Positive-mode metabolites in haemolymph of female Margaret River hairy marron (Cherax tenuimanus) before pairing

Haemolymph was drawn from the ventral sinus of adult female Margaret River hairy marron, a critically endangered Australian freshwater crayfish. The animals were held singly in aquaria during the breeding season. Small polar metabolites were extracted with acetonitrile and measured by reversed-phase LC-MS in positive ion mode.

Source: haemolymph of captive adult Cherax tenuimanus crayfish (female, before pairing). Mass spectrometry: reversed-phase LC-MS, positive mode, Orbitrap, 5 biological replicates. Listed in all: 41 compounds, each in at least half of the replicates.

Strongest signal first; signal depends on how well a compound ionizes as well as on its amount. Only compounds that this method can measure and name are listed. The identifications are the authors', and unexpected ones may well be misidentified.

1. Proline
2. Phenylalanine
3. Betaine
4. Urocanic acid
5. Hypoxanthine
6. CAR 2:0
7. Tryptophan
8. Carnitine
9. Hydroxyproline
10. Glutamine
11. Tyrosine
12. Acetylcholine
13. Guanosine
14. Pyroglutamic acid
15. Uric acid
16. Inosine
17. CAR 3:0
18. Guanine
19. Arginine
20. Cytidine
21. Cytosine
22. Histidine
23. Pantothenic acid
24. Indolelactic acid
25. Adenosine
26. Nicotinic acid
27. Norspermidine
28. Kynurenic acid
29. Spermidine
30. Kynurenine
31. Thymine
32. N-Acetylmethionine
33. CAR 10:0
34. 2-Piperidinone
35. N-Acetylaspartic acid
36. Tyrosol
37. Nicotinamide
38. Glutathione disulfide
39. Indoleacetic acid
40. Glutathione
41. 7-Methylguanosine

Free amino acids lead the list, with proline well ahead of phenylalanine, alongside the osmolyte betaine. This fits the large role of free amino acids in crustacean haemolymph. Acetylcarnitine and carnitine also rank high, as does the purine breakdown product hypoxanthine.